## Mus musculus Ebf2 Transcription factor COE2

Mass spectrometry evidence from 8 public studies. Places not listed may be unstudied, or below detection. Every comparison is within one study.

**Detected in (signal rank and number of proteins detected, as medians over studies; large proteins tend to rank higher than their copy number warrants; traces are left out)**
• tenocytes	no. 2200 of 6200 (1 study)
• subcutaneous adipose tissue	no. 3100 of 8700 (1 study)
• brown adipose tissue	no. 2700 of 6300 (2 studies, 2700 to 2800)
• visceral adipose tissue	no. 3300 of 8700 (1 study)
• somites	no. 4700 of 7500 (1 study)
• embryo head	no. 4700 of 7400 (1 study)

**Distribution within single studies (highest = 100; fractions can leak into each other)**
• fractions of neural stem cells: nucleus 100, cytosol 85, whole 38

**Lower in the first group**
• peptidisc membrane protein library from liver of mice | high-fat diet with ethanol in drinking water vs untreated | 1.9-fold (n=3)

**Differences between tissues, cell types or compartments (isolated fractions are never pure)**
• Mus musculus membranes | lung vs liver | 4.9-fold lower (n=3)
• mouse neural stem cells | nucleus vs whole cell input | 2.6-fold higher (n=4)
• Mus musculus | somites vs anterior PSM at timepoint 1 | 4.9-fold higher (n=4)
• Mus musculus | somites vs anterior PSM at timepoint 2 | 2.6-fold higher (n=4)

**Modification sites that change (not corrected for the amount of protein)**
• S455 phosphorylation (O08792): mouse 3T3-L1 adipocytes differentiated in culture | insulin (100 nM, 10 min) vs no insulin, in control cells | 6.2-fold lower (n=6)